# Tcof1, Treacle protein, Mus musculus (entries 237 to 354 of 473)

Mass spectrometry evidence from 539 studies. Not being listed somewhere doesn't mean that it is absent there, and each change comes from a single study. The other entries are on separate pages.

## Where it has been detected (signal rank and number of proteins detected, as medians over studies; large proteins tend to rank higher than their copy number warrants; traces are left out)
* brain; #3100 of 6600 (19 studies, middle half 2100 to 3700)
* calvarial osteoblasts; #2700 of 4800 (1 study)
* back skin; #2300 of 3600 (1 study)
* stomach; #3400 of 7700 (3 studies, 2800 to 4000)
* left ventricle; #2800 of 5100 (2 studies, 2600 to 3000)
* cerebellum; #2900 of 5500 (5 studies, 230 to 3800)
* left atrium; #2900 of 5300 (2 studies, 2600 to 3300)
* thoracic aorta; #3600 of 7900 (1 study)
* N9 microglia; #3200 of 6300 (1 study)
* subcutaneous adipose tissue; #3200 of 6200 (2 studies, 1900 to 4500)
* full-grown oocytes; #2700 of 4200 (1 study)
* hippocampal neurons; #3600 of 7300 (2 studies, 3200 to 3900)
* skeletal muscle; #2600 of 3800 (5 studies, 1100 to 3600)
* epididymal white adipose tissue; #3300 of 6200 (3 studies, 1300 to 3800)
* pancreas; #3700 of 7400 (2 studies, 3400 to 3900)
* subcutaneous white adipose tissue; #3300 of 6100 (3 studies, 1900 to 3500)
* gonadal adipose tissue; #3400 of 6400 (1 study)
* MIN6 cells; #4100 of 8300 (1 study)
* right ventricle; #3200 of 5100 (1 study)
* gastric epithelial cells; #3000 of 4400 (1 study)
* pericytes; #3200 of 5000 (1 study)
* adipose tissue; #3700 of 6500 (1 study)
* kidney tubules; #3800 of 6100 (2 studies, 3000 to 4500)
* dorsal root ganglion; #4400 of 7900 (3 studies, 2800 to 4700)
* hypothalamus; #4300 of 6700 (2 studies, 4100 to 4400)
* cortical astrocytes; #4300 of 6500 (1 study)
* NSC-34 cells; #4300 of 6300 (1 study)
* mammary xenograft tumor (Homo sapiens with Mus musculus); #5500 of 8100 (1 study)

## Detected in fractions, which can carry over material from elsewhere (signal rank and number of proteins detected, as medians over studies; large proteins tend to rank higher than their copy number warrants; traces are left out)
* forebrain excitatory neurons, nucleus; #59 of 2100 (1 study)
* MH-S cells, extracellular vesicles; #110 of 4300 (1 study)
* brain, RNA-bound proteins (XRNAX); #48 of 670 (1 study)
* embryonic stem cells, nuclear extract; #110 of 3200 (2 studies, 43 to 170)
* embryonic stem cells, chromatin; #120 of 3400 (6 studies, 70 to 630)
* embryonic stem cells, cell surface; #69 of 1000 (1 study)
* embryonic stem cells, mitotic chromosomes; #140 of 3100 (1 study)
* early differentiated embryonic stem cells, chromatin; #200 of 4200 (1 study)
* epiblast stem cells, chromatin; #240 of 4000 (1 study)
* C2C12 cells, nucleus; #320 of 5800 (1 study)
* pluripotent stem cells, chromatin; #350 of 5600 (1 study)
* embryonic stem cells, nucleus; #320 of 4200 (3 studies, 100 to 600)
* iKras PDAC cells, RNA-bound proteins (OOPS interface); #260 of 2200 (1 study)
* embryonic stem cells, acid-extracted histones; #230 of 1200 (1 study)
* cytotoxic T cells, culture medium; #210 of 1000 (1 study)
* embryonic stem cells, cytosol; #400 of 3300 (1 study)
* embryonic fibroblasts, chromatin gradient fraction 2; #310 of 1900 (1 study)
* stem cells, chromatin; #520 of 4600 (1 study)
* embryonic stem cells, ribosome-associated proteins; #220 of 730 (1 study)
* embryonic fibroblasts, chromatin gradient fraction 4; #390 of 1900 (1 study)
* induced regulatory T cells, cell surface; #440 of 2400 (1 study)
* hepatic stellate cells, membranes; #620 of 3900 (1 study)
* brain, pericentric heterochromatin; #580 of 2800 (1 study)
* liver, post-nuclear supernatant; #670 of 3800 (1 study)
* pancreatic cancer cells, culture medium; #630 of 2800 (1 study)
* bone marrow, membranes; #1200 of 8500 (1 study)
* brain, nucleus; #760 of 3100 (1 study)
* heart left ventricle, soluble fraction; #1200 of 5500 (1 study)
* bone marrow, cytoplasm; #1500 of 7300 (1 study)
* gonadal white adipocytes, culture medium; #1600 of 6900 (1 study)
* liver, nuclear extract; #1600 of 6500 (1 study)
* kidney, nuclear extract; #2100 of 7200 (1 study)

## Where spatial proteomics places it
* nucleus; RAW264.7 cells
* nucleus, including nuclear pore complex; cortical neurons

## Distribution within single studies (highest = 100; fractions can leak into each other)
* blastocyst 100, morula 38, 8-cell embryo 34, 4-cell embryo 28, down to MII oocytes 15
* microglia 100, cultured microglia 20, BV-2 cells 13
* small intestine 100, large intestine 82, lung 68, subcutaneous white adipose tissue 64, down to bone marrow 42
* paw skin 100, sciatic nerve 68, dorsal spinal cord 26, dorsal root ganglion 25
* fractions of neural stem cells: nucleus 100, whole 23, cytosol 8

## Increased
* trametinib plus nintedanib (3 days) vs untreated — secreted proteins in concentrated culture supernatant of mouse 9091 pancreatic cancer cells — 2.2-fold (n=3)
* trametinib plus nintedanib (7 days) vs untreated — secreted proteins in concentrated culture supernatant of mouse 9091 pancreatic cancer cells — 2.6-fold (n=3)
* wild-type C. rodentium-attached cells (6 dpi) vs uninfected — EpCAM+ colonic epithelial cells sorted from distal colon of C57BL/6 mice — 1.9-fold (n=3)
* CRM12 C. rodentium-attached cells (6 dpi) vs uninfected — EpCAM+ colonic epithelial cells sorted from distal colon of C57BL/6 mice — 1.8-fold (n=3)
* lysolecithin lesion at 14 dpi vs no injection — corpus callosum of mice — 1.6-fold (n=5)
* CYLD-deficient vs wild-type, day 4 of reprogramming — mouse embryonic fibroblasts and early iPSC colonies during reprogramming with Yamanaka factors — 1.5-fold (n=3)
* day 3 vs day 0 of reprogramming, wild-type — mouse embryonic fibroblasts and early iPSC colonies during reprogramming with Yamanaka factors — 1.6-fold (n=3)
* RAPIDASH eluate vs sucrose cushion pellet — ribosome-associated proteins enriched by RAPIDASH from mouse E14 embryonic stem cells vs ribosome-containing sucrose cushion pellet from mouse E14 embryonic stem cells — 1.5-fold (n=3)
* LPS (24 h) vs untreated, in wild type cells — immortalized adult-derived mouse microglial (IMG) cells — 1.7-fold (n=3)
* LPS (24 h) vs untreated, in Kdm5b knockout cells — immortalized adult-derived mouse microglial (IMG) cells — 1.7-fold (n=3)
* wild-type Citrobacter rodentium infection vs uninfected — intestinal epithelial cells isolated from the colon of mice — 1.8-fold (n=2)
* hepatocyte Tsc1 knockout with RagA GTP vs wild type — livers of adult female mice after 24 h fasting — 1.3-fold (n=4)
* low arginine vs normal arginine medium, both with DMSO — mouse MBEC4 brain microvascular endothelial cells — 1.6-fold (n=3)
* Ndufs4 knockout vs non-targeting control — allograft tumors of mouse melanoma cells grown in C57BL/6 mice — 1.3-fold (n=4)
* 4F mini-oocytes (day 21) vs in vivo fully grown oocytes — oocyte-like cells (mini-oocytes) induced in culture from mouse embryonic stem cells vs fully grown oocytes collected from ovaries of mice — 4.6-fold (n=3)
* 8F mini-oocytes (day 21) vs in vivo fully grown oocytes — oocyte-like cells (mini-oocytes) induced in culture from mouse embryonic stem cells vs fully grown oocytes collected from ovaries of mice — 2.5-fold (n=3)
* Pkp2 conditional knockout vs control — right ventricle of mice — 1.3-fold (n=5)
* 4 weeks vs 1 week of age — spleen of C57BL/6J mice — 1.9-fold (n=10)

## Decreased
* activated vs naive — primary B cells from mouse lymph nodes — 1.7-fold (n=3)
* anti-IgM (40 h) vs naive — B cells purified from lymph nodes of adult C57BL/6 mice — 1.8-fold (n=3)
* anti-IgM + anti-CD40 (40 h) vs naive — B cells purified from lymph nodes of adult C57BL/6 mice — 2-fold (n=3)
* anti-IgM + anti-CD40 + IL-4 (40 h) vs naive — B cells purified from lymph nodes of adult C57BL/6 mice — 1.7-fold (n=3)
* anti-IgM + IL-4 (40 h) vs naive — B cells purified from lymph nodes of adult C57BL/6 mice — 1.6-fold (n=3)
* CD3/CD28 stimulation for 48 h vs not stimulated, Foxk1 knockout — CD8+ T cells from wild-type mice — 2.5-fold (n=4)
* 48 h vs 0 h — mouse embryonic stem cell-derived gastruloids — 1.8-fold (n=3)
* day 4 neutrophils vs day 0 progenitors, control cells — neutrophils differentiated from mouse Hoxb8 cells for 4 days vs mouse Hoxb8 cell-derived progenitors, before differentiation — 9.2-fold (n=3)
* differentiated enterocyte-like state (Wnt inhibition with IWP-2) vs crypt-like state (Wnt stimulation with CHIR99021) — mini-gut organoids grown from mouse Lgr5+ intestinal stem cells in Matrigel — 1.9-fold (n=3)
* differentiated (Wnt inhibition, IWP-2) vs crypt-like (Wnt stimulation, CHIR99021) — mini-gut organoids grown in Matrigel from mouse Lgr5+ intestinal stem cells — 1.9-fold (n=3)
* 30% caloric restriction vs ad libitum feeding, both with vehicle — kidney of adult male C57Bl6 mice — quantified only in ad libitum (n=5)
* 4 weeks vs 1 week of age — kidney of C57BL/6J mice — 2.8-fold (n=10)
* ischemia-reperfusion injury vs sham, both on methionine-deprived diet — kidney of male mice — 1.6-fold (n=3)
* postnatal day 1 vs embryonic day 15.5, wild type — whole lenses of postnatal day 1 C57BL/6J mice vs whole lenses of embryonic day 15.5 C57BL/6J mice — 1.7-fold (n=3)
* alectinib vs DMSO — mouse lung tumor-derived cells expressing Eml4-Alk variant 1 — 2.8-fold (n=4)
* lorlatinib vs DMSO — mouse lung tumor-derived cells expressing Eml4-Alk variant 1 — 3.1-fold (n=4)
* lorlatinib vs DMSO — mouse lung tumor-derived cells expressing Eml4-Alk variant 3 — 2.5-fold (n=4)
* MARCH1 overexpression vs control vector — cell-surface proteins captured from mouse M1 myeloid leukemia cells — 1.9-fold (n=5)
* Cln3Δex7/8 homozygous vs control, at 12 months of age — acutely isolated (CD11b MACS) microglia from mice — 1.6-fold (n=4)
* postnatal day 15 vs day 10 — oocytes isolated from mouse ovaries — 2.9-fold (n=6)
* beta-cell Vps41 knockout vs floxed control — pancreatic islets of female mice — 1.7-fold (n=3)
* 24 h 2D culture of primary hepatocytes vs whole liver — primary hepatocytes isolated from liver of adult male C57BL/6NTac mice and 2D-cultured vs liver of adult male C57BL/6NTac mice — 2.8-fold (n=8)
* activated (CD11a-positive) vs control (CD11a-negative) CD4+ T cells, in wild-type mice — flow-sorted splenic CD4+ T cells from Plasmodium chabaudi-infected mice at day 6 of infection — 1.6-fold (n=3)
* activated (CD11a-positive) vs control (CD11a-negative) CD4+ T cells, in P2rx7 knockout mice — flow-sorted splenic CD4+ T cells from Plasmodium chabaudi-infected mice at day 6 of infection — 2.1-fold (n=3)
* cold (5 °C) vs thermoneutral (30 °C), 3 weeks — subcutaneous white adipose tissue of male C57BL/6J mice — 1.5-fold (n=5)

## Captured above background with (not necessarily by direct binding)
* anti-RBM5 mouse antibody pull-down vs no-antibody control, R6/2 model — brain tissue of wild-type and R6/2 Huntington's disease model mice, co-immunoprecipitation — quantified only in HD RBM5 mouse Ab (n=4)
* anti-MYT1L pull-down vs IgG control, in wild-type mice — immunoprecipitates from brain hemispheres of newborn (P0) mice — 25-fold (n=3)
* anti-MYT1L pull-down vs IgG control, in heterozygous Myt1l mutant mice — immunoprecipitates from brain hemispheres of newborn (P0) mice — 42-fold (n=3)
* anti-MYT1L pull-down vs IgG control, in homozygous Myt1l mutant mice — immunoprecipitates from brain hemispheres of newborn (P0) mice — 7.7-fold (n=3)
* MECP2 BioID pull-down vs luciferase BioID control — BioID streptavidin pull-downs from cultured mouse cortical neurons — 3.5-fold (n=3)
* EdU pulse-chase (2 h) vs DMSO control with 2 h chase — streptavidin pull-downs of EdU-labelled DNA-bound proteins from murine polyomavirus-infected C57 mouse embryonic fibroblasts — 4.9-fold (n=5)
* Klf2 pull-down vs control pull-down — nuclear extracts of mouse embryonic stem cells incubated with beads — 2.8-fold (n=2, technical repeats)
* TAF3 reader-BASU pull-down vs nuclear BASU alone — streptavidin pull-downs of nuclear lysates from mouse embryonic stem cells expressing BASU-tagged constructs — 3.6-fold (n=4)